## Bruchpilot, isoform J (brp) in Drosophila melanogaster

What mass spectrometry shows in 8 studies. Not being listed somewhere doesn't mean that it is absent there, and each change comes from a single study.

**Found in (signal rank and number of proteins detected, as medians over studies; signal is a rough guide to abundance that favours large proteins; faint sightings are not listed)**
* head | no. 150 of 5300 (3 studies, 82 to 410)
* flight muscle | no. 830 of 2200 (1 study)
* whole body | no. 2100 of 4900 (2 studies, 1300 to 2900)
* larva | no. 2200 of 5000 (1 study)
* prepupa | no. 3500 of 6900 (1 study)

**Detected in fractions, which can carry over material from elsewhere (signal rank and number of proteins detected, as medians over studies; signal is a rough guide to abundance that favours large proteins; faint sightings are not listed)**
* brain, mitochondria | no. 240 of 2000 (1 study)

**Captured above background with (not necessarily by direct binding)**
* immunoprecipitates from synaptosome preparations of adult Drosophila melanogaster heads | anti-BRP immunoprecipitation vs IgG control | 69-fold (n=4)